# TMED2 (GOLD domain-containing protein) in Gallus gallus [Q5ZKB0]

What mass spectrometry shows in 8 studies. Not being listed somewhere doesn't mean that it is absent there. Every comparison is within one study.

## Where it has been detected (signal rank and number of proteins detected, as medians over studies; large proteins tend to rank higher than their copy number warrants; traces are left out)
- chondrogenic micromass culture: rank 840 of 5900 (1 study)
- midbrain: rank 1200 of 5800 (1 study)
- bursa of Fabricius (Gallus gallus with Reticuloendotheliosis virus): rank 1400 of 5600 (1 study)
- brain: rank 2000 of 6300 (1 study)
- liver: rank 2200 of 5300 (1 study)
- DT40 cells: rank 2500 of 5100 (2 studies, 2000 to 3000)

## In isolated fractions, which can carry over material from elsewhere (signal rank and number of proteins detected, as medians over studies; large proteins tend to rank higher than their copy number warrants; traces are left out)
- DT40 cells, chromatin: rank 1600 of 5700 (1 study)

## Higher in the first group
- day 15 vs day 1 of chondrogenic culture — chondrogenic micromass cultures from chicken embryonic limb bud chondroprogenitor cells — 2.9-fold (n=3)
- day 6 vs day 1 of chondrogenic culture — chondrogenic micromass cultures from chicken embryonic limb bud chondroprogenitor cells — 1.9-fold (n=3)

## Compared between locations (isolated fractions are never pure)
- migrasomes (collagen) vs cell body — Gallus gallus embryo cells — 3.8-fold higher (n=3)